== RHTO_07218 Malic enzyme, Rhodotorula toruloides ==

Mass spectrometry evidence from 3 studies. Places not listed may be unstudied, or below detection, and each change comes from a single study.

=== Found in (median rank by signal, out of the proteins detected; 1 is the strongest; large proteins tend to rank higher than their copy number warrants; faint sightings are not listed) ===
• cultured cells — no. 1000 of 2800 (3 studies, 990 to 1600)

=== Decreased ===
• Rhodotorula toruloides CBS 14 cells grown in batch bioreactor cultures under nitrogen limitation; xylose vs glucose as sole carbon source: 2.3-fold (n=3)
• Rhodotorula toruloides cells grown on xylose in batch bioreactors; 168 h late stationary phase vs 48 h exponential phase: 1.6-fold (n=3)
• Rhodotorula toruloides CCT 7815 cells grown in batch bioreactors in chemically defined mineral medium; xylose vs glucose as carbon source, exponential phase: 11-fold (n=2)